Title: Isy1 – Pre-mRNA-splicing factor ISY1 homolog, Rattus norvegicus

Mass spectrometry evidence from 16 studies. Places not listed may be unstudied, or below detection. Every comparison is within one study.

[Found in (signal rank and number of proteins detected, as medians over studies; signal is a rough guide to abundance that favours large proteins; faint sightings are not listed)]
heart primordium  #2200 of 7200 (1 study)
INS-1 cells  #2000 of 5000 (1 study)
INS-1 832/13 cells  #2000 of 3200 (1 study)
primitive heart tube  #2900 of 7100 (1 study)
R28 cells  #2500 of 4200 (1 study)
kidney  #3500 of 7300 (3 studies, 3000 to 4600)
cerebellum molecular layer  #3000 of 5100 (1 study)
PC12 cells  #2700 of 3900 (1 study)
cultured neuronal cells  #3500 of 6300 (1 study)
testis  #3600 of 5600 (1 study)
lung  #3500 of 5100 (1 study)
INS-1E cells  #4900 of 10000 (1 study)
neurointermediate lobe of pituitary  #4300 of 7400 (2 studies, 3900 to 4700)
heart  #4400 of 6700 (1 study)
bone marrow mesenchymal stromal cells  #4800 of 7300 (1 study)

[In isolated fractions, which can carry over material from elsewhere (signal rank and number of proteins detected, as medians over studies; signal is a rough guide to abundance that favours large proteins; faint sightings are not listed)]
liver, microsomes  #1100 of 5400 (1 study)
INS-1E cells, nucleus  #2400 of 9300 (1 study)

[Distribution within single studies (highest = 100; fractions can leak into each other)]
fractions of INS-1E cells: nucleus 100, membranes 60, whole 26, cytoplasm 7

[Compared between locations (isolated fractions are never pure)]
cytoplasm vs total lysate, in Rattus norvegicus INS-1E cells: 5.6-fold lower (n=3)
membrane fraction vs total lysate, in Rattus norvegicus INS-1E cells: 1.8-fold higher (n=3)
nucleus vs total lysate, in Rattus norvegicus INS-1E cells: 3.5-fold higher (n=3)